# OsJ_00954 (Reticulon-like protein) in Oryza sativa

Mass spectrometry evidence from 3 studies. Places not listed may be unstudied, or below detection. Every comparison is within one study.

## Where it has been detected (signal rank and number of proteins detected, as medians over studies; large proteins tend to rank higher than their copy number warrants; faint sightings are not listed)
seed [#1000 of 6000 (1 study)]
leaf [#2800 of 7700 (2 studies, 2700 to 2900)]

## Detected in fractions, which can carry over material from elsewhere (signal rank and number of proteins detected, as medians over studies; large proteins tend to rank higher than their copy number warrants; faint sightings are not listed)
leaf sheath, plasma membrane [#380 of 1900 (1 study)]

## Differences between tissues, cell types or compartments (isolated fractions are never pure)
seed vs leaf — Oryza sativa — 3.7× higher (n=3)